LMAN2 (Lectin, mannose binding 2) in Felis catus

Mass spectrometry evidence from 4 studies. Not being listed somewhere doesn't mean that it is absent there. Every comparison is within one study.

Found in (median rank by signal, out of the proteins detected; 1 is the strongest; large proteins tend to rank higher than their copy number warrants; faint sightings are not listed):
  urine [#18 of 200 (1 study)]
  oocytes [#300 of 3200 (1 study)]
  blood serum [#590 of 1600 (1 study)]
  connective tissue [#990 of 1800 (1 study)]